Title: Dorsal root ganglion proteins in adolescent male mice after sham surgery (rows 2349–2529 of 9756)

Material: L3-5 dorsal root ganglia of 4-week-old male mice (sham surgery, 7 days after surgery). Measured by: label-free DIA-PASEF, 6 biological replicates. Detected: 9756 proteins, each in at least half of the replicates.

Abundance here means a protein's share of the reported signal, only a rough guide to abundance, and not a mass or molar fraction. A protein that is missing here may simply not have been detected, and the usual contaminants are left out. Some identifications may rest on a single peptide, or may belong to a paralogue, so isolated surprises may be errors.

- Serine/threonine-protein phosphatase 6 catalytic subunit (Ppp6c) | 79 ppm
- Cytosolic 5'-nucleotidase 3A (Nt5c3a) | 79 ppm
- MOB kinase activator 2 (Mob2) | 79 ppm
- Cold-inducible RNA-binding protein (Cirbp) | 79 ppm
- Dematin (Dmtn) | 79 ppm
- Broad substrate specificity ATP-binding cassette transporter ABCG2 (Abcg2) | 79 ppm
- Bromodomain adjacent to zinc finger domain protein 2A (Baz2a) | 79 ppm
- Ras-related protein Rab-6B (Rab6b) | 79 ppm
- Mitochondrial dicarboxylate carrier (Slc25a10) | 79 ppm
- Syntaxin-8 (Stx8) | 79 ppm
- Ubiquilin-2 (Ubqln2) | 78 ppm
- Ubiquitin-fold modifier-conjugating enzyme 1 (Ufc1) | 78 ppm
- Phosphomannomutase 2 (Pmm2) | 78 ppm
- Lipoma-preferred partner homolog (Lpp) | 78 ppm
- Tyrosine-protein phosphatase non-receptor type 11 (Ptpn11) | 78 ppm
- Omega-amidase NIT2 (Nit2) | 78 ppm
- tRNA-dihydrouridine(47) synthase [NAD(P)(+)]-like (Dus3l) | 78 ppm
- Mrps36 | 78 ppm
- Secernin-3 (Scrn3) | 78 ppm
- IST1 homolog (Ist1) | 78 ppm
- Zyxin (Zyx) | 78 ppm
- CB1 cannabinoid receptor-interacting protein 1 (Cnrip1) | 78 ppm
- Putative divalent cation/proton antiporter TMEM165 (Tmem165) | 78 ppm
- Auxilin (Dnajc6/Gak) | 78 ppm
- Na(+)/H(+) exchange regulatory cofactor NHE-RF2 (Nherf2) | 78 ppm
- Large ribosomal subunit protein mL40 (Mrpl40) | 78 ppm
- Translocation protein SEC63 homolog (Sec63) | 78 ppm
- Peptidyl-prolyl cis-trans isomerase FKBP5 (Fkbp5) | 78 ppm
- Protein NDRG3 (Ndrg3) | 78 ppm
- Protein DEK (Dek) | 78 ppm
- Ataxin-2-like protein (Atxn2l) | 78 ppm
- La-related protein 4 (Larp4) | 78 ppm
- Secretory carrier-associated membrane protein 3 (Scamp3) | 78 ppm
- Guanine nucleotide-binding protein subunit beta-4 (Gnb4) | 78 ppm
- THUMP domain-containing protein 1 (Thumpd1) | 78 ppm
- Density-regulated protein (Denr) | 78 ppm
- Molybdenum cofactor sulfurase (Mocos) | 77 ppm
- Delta-aminolevulinic acid dehydratase (Alad) | 77 ppm
- UBX domain-containing protein 6 (Ubxn6) | 77 ppm
- Arrestin-C (Arr3) | 77 ppm, seen in 5 of 6
- Gephyrin (Gphn) | 77 ppm
- Conserved oligomeric Golgi complex subunit 3 (Cog3) | 77 ppm
- Importin subunit alpha-3 (Kpna4) | 77 ppm
- ADP-ribosylation factor GTPase-activating protein 2 (Arfgap2) | 77 ppm
- NADH dehydrogenase [ubiquinone] flavoprotein 3, mitochondrial (Ndufv3) | 77 ppm
- Delta(14)-sterol reductase LBR (Lbr) | 77 ppm
- Phosphoinositide 3-kinase regulatory subunit 4 (Pik3r4) | 77 ppm
- Long-chain-fatty-acid--CoA ligase 4 (Acsl4) | 77 ppm
- Cellular retinoic acid-binding protein 1 (Crabp1) | 77 ppm
- Phosphatidylinositol 5-phosphate 4-kinase type-2 beta (Pip4k2b) | 77 ppm
- Charged multivesicular body protein 6 (Chmp6) | 77 ppm
- Myc box-dependent-interacting protein 1 (Bin1) | 77 ppm
- CDGSH iron-sulfur domain-containing protein 3, mitochondrial (Cisd3) | 77 ppm
- Ubiquinone biosynthesis protein COQ9, mitochondrial (Coq9) | 77 ppm
- TBC1 domain family member 17 (Tbc1d17) | 77 ppm
- Tyrosine-protein phosphatase non-receptor type 6 (Ptpn6) | 77 ppm
- Alkaline phosphatase, tissue-nonspecific isozyme (Alpl) | 77 ppm
- Phosphatidylinositol 5-phosphate 4-kinase type-2 gamma (Pip4k2c) | 77 ppm
- Ras-related protein Rab-2B (Rab2b) | 77 ppm
- Glutathione synthetase (Gss) | 76 ppm
- ARF GTPase-activating protein GIT1 (Git1) | 76 ppm
- E3 ubiquitin-protein ligase TRIM23 (Trim23) | 76 ppm, seen in 5 of 6
- Alanine aminotransferase 2 (Gpt2) | 76 ppm
- Egl nine homolog 1 (Egln1) | 76 ppm
- Protein canopy homolog 4 (Cnpy4) | 76 ppm
- Transportin-3 (Tnpo3) | 76 ppm
- Transformer-2 protein homolog alpha (Tra2a/Tra2b) | 76 ppm
- Solute carrier family 12 member 9 (Slc12a9) | 76 ppm
- Tor1aip2 | 76 ppm
- Ras-related protein Rab-3D (Rab3d/Rap1a/Rap1b) | 76 ppm
- Tudor domain-containing protein 3 (Tdrd3) | 76 ppm
- Small VCP/p97-interacting protein (Svip) | 76 ppm
- Ras-related protein Rab-22A (Rab22a) | 76 ppm
- Fatty acyl-CoA reductase 1 (Far1) | 76 ppm
- Mitogen-activated protein kinase 9 (Mapk9) | 76 ppm
- Small ribosomal subunit protein mS27 (Mrps27) | 76 ppm
- Type 1 phosphatidylinositol 4,5-bisphosphate 4-phosphatase (Pip4p1) | 76 ppm
- Bcl-2-like protein 13 (Bcl2l13) | 76 ppm
- Delta(14)-sterol reductase TM7SF2 (Tm7sf2) | 76 ppm
- Lysozyme C-2 (Lyz2) | 76 ppm
- Syntaxin-2 (Stx2) | 76 ppm
- Receptor expression-enhancing protein 2 (Reep2) | 76 ppm
- Trafficking protein particle complex subunit 3 (Trappc3) | 75 ppm
- Carboxymethylenebutenolidase homolog (Cmbl) | 75 ppm
- Glycogen synthase kinase-3 alpha (Gsk3a/Gsk3b) | 75 ppm
- E3 ubiquitin-protein ligase ARIH1 (Arih1) | 75 ppm
- Exocyst complex component 4 (Exoc4) | 75 ppm
- Deoxynucleoside triphosphate triphosphohydrolase SAMHD1 (Samhd1) | 75 ppm
- Leucine-rich repeat-containing protein 57 (Lrrc57) | 75 ppm
- AMP deaminase 1 (Ampd1/Ampd3) | 75 ppm
- Phosphorylase b kinase regulatory subunit alpha, liver isoform (Phka2) | 75 ppm
- Glutathione S-transferase theta-1 (Gstt1) | 75 ppm
- Peroxisomal acyl-coenzyme A oxidase 3 (Acox3) | 75 ppm
- Protein phosphatase 1 regulatory subunit 12A (Ppp1r12a) | 75 ppm
- DNA topoisomerase 2-alpha (Top2a/Top2b) | 75 ppm
- Complement factor H (Cfh) | 75 ppm
- Complement C4-B (C4b) | 75 ppm
- Protein phosphatase 1G (Ppm1g) | 75 ppm
- Centrosomal protein of 170 kDa protein B (Cep170b) | 75 ppm
- Alpha-synuclein (Snca) | 75 ppm
- Dedicator of cytokinesis protein 9 (Dock9) | 75 ppm
- CDK5 regulatory subunit-associated protein 3 (Cdk5rap3) | 75 ppm
- BRCA1-associated protein (Brap) | 75 ppm
- DENN domain-containing protein 4B (Dennd4b) | 75 ppm
- Myeloid-associated differentiation marker (Myadm) | 74 ppm
- Non-histone chromosomal protein HMG-17 (Hmgn2) | 74 ppm
- GTPase HRas (Hras/Kras/Nras) | 74 ppm
- Microfibril-associated glycoprotein 4 (Mfap4) | 74 ppm
- Formin-binding protein 1-like (Fnbp1l) | 74 ppm
- Calpastatin (Cast) | 74 ppm
- Pre-rRNA-processing protein TSR2 homolog (Tsr2) | 74 ppm
- ATP-binding cassette sub-family B member 6 (Abcb6) | 74 ppm
- Myotubularin-related protein 9 (Mtmr9) | 74 ppm
- Phostensin (Ppp1r18) | 74 ppm
- Inosine-5'-monophosphate dehydrogenase 2 (Impdh2) | 74 ppm
- 55 kDa erythrocyte membrane protein (Mpp1) | 74 ppm
- 3-mercaptopyruvate sulfurtransferase (Mpst) | 74 ppm
- Rab3 GTPase-activating protein non-catalytic subunit (Rab3gap2) | 74 ppm
- CAAX prenyl protease 1 homolog (Zmpste24) | 74 ppm
- Ceramide synthase 2 (Cers2) | 74 ppm
- Claudin-1 (Cldn1) | 74 ppm
- Vesicular glutamate transporter 2 (Slc17a6) | 74 ppm
- E3 ubiquitin-protein ligase synoviolin (Syvn1) | 74 ppm
- Cysteine desulfurase (Nfs1) | 74 ppm
- FUN14 domain-containing protein 1 (Fundc1) | 74 ppm
- GPI-anchor transamidase component PIGS (Pigs) | 74 ppm
- MAP7 domain-containing protein 1 (Map7d1) | 74 ppm
- Retinoid-inducible serine carboxypeptidase (Scpep1) | 74 ppm
- Rho guanine nucleotide exchange factor 1 (Arhgef1) | 73 ppm
- MYG1 exonuclease (Myg1) | 73 ppm
- ATP-dependent zinc metalloprotease YME1L1 (Yme1l1) | 73 ppm
- Sialidase-1 (Neu1) | 73 ppm
- Vacuolar protein sorting-associated protein 41 homolog (Vps41) | 73 ppm
- Ectonucleoside triphosphate diphosphohydrolase 1 (Entpd1) | 73 ppm
- Muscular LMNA-interacting protein (Mlip) | 73 ppm
- Vacuolar protein sorting-associated protein 33B (Vps33b) | 73 ppm
- Tropomodulin-3 (Tmod3) | 73 ppm
- UDP-N-acetylhexosamine pyrophosphorylase-like protein 1 (Uap1l1) | 73 ppm
- Pleckstrin homology-like domain family B member 1 (Phldb1) | 73 ppm
- Fumarylacetoacetase (Fah) | 73 ppm
- Large proline-rich protein BAG6 (Bag6) | 73 ppm
- Lysosomal acid glucosylceramidase (Gba1) | 73 ppm
- E3 UFM1-protein ligase 1 (Ufl1) | 73 ppm
- Serine incorporator 5 (Serinc5) | 73 ppm
- DmX-like protein 2 (Dmxl2) | 73 ppm
- Zinc finger protein 830 (Znf830) | 73 ppm
- Serine protease HTRA2, mitochondrial (Htra2) | 73 ppm
- Large ribosomal subunit protein mL51 (Mrpl51) | 73 ppm
- DnaJ homolog subfamily C member 10 (Dnajc10) | 73 ppm
- NEDD8 ultimate buster 1 (Nub1) | 73 ppm
- UDP-N-acetylglucosamine--peptide N-acetylglucosaminyltransferase 110 kDa subunit (Ogt) | 73 ppm
- Catenin alpha-2 (Ctnna2) | 72 ppm
- Bisphosphoglycerate mutase (Bpgm) | 72 ppm
- Cyclin-dependent kinase inhibitor 1B (Cdkn1b) | 72 ppm
- Conserved oligomeric Golgi complex subunit 7 (Cog7) | 72 ppm
- Rho GTPase-activating protein 26 (Arhgap26) | 72 ppm
- Asparagine synthetase [glutamine-hydrolyzing] (Asns) | 72 ppm
- Vitronectin (Vtn) | 72 ppm
- Glycogen phosphorylase, liver form (Pygl/Pygm) | 72 ppm
- Ragulator complex protein LAMTOR3 (Lamtor3) | 72 ppm
- Golgi-associated PDZ and coiled-coil motif-containing protein (Gopc) | 72 ppm
- Fahd2 | 72 ppm
- Proton-coupled amino acid transporter 1 (Slc36a1) | 72 ppm
- Titin (Ttn) | 72 ppm
- FSD1-like protein (Fsd1l) | 72 ppm
- Myotubularin-related protein 5 (Sbf1) | 72 ppm
- H-2 class I histocompatibility antigen, Q8 alpha chain (H2-Q8/H2-T23) | 72 ppm
- Regulator of chromosome condensation (Rcc1) | 72 ppm
- mRNA export factor GLE1 (Gle1) | 72 ppm
- Protein PRRC1 (Prrc1) | 72 ppm
- 5'-nucleotidase domain-containing protein 3 (Nt5dc3) | 72 ppm
- Dedicator of cytokinesis protein 1 (Dock1) | 72 ppm
- Adenylosuccinate lyase (Adsl) | 72 ppm
- Serine/threonine-protein phosphatase 2A 56 kDa regulatory subunit gamma isoform (Ppp2r5c) | 72 ppm
- Purkinje cell protein 4-like protein 1 (Pcp4l1) | 72 ppm
- Prostaglandin E synthase 2 (Ptges2) | 72 ppm
- Ketimine reductase mu-crystallin (Crym) | 72 ppm
- WD repeat and FYVE domain-containing protein 1 (Wdfy1) | 72 ppm
- Transferrin receptor protein 1 (Tfrc) | 71 ppm
- Pyrroline-5-carboxylate reductase 3 (Pycr3) | 71 ppm
- Ergosterol biosynthetic protein 28 homolog (Erg28) | 71 ppm